## Sus scrofa XP_005661752.1 – stress-70 protein, mitochondrial

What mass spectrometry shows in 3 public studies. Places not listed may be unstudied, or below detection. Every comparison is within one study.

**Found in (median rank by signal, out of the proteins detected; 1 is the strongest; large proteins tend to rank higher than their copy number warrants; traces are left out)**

muscle satellite cells; no. 170 of 2700 (1 study)
skeletal muscle (thigh); no. 150 of 1700 (1 study)
skeletal muscle (upper arm); no. 140 of 1600 (1 study)
heart; no. 140 of 1300 (2 studies, 120 to 160)
skeletal muscle; no. 210 of 1800 (2 studies, 120 to 300)
biceps femoris muscle; no. 280 of 910 (1 study)
triceps brachii muscle; no. 300 of 950 (1 study)

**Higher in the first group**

satellite cells isolated from skeletal muscle of 3-day-old pigs and expanded in culture | differentiated vs proliferating, DMD | 1.6x (n=4)
skeletal muscle of domestic pigs | DMD exon 52 deletion vs wild type, older than 6 months | 4.5x (n=2)